== Canis lupus C1R (Complement subcomponent C1r) ==

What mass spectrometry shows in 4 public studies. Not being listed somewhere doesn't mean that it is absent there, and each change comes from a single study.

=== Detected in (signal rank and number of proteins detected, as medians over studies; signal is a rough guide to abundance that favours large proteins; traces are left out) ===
cerebrospinal fluid | #63 of 1000 (1 study)
blood plasma | #81 of 220 (1 study)
mammary tumor | #1000 of 2000 (1 study)

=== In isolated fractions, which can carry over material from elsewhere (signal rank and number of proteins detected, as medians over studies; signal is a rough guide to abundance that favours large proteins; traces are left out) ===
cerebrospinal fluid, SEC fraction 5 | #18 of 1200 (1 study)
cerebrospinal fluid, SEC fraction 4 | #23 of 1100 (1 study)
cerebrospinal fluid, depleted of abundant proteins | #63 of 1100 (1 study)
blood serum, depleted of abundant proteins | #41 of 370 (1 study)
cerebrospinal fluid, extracellular vesicles | #78 of 1300 (1 study)

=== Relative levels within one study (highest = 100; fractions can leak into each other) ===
fractions of cerebrospinal fluid: SEC fraction 4 100, SEC fraction 5 85, depleted of abundant proteins 35, whole 25, down to extracellular vesicles 15

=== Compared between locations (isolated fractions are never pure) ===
pooled cerebrospinal fluid from dogs; SEC fraction 3 vs SEC fraction 4: 7.6x lower (n=3)
pooled cerebrospinal fluid from dogs; SEC fraction 3 vs SEC fraction 5: 6.5x lower (n=3)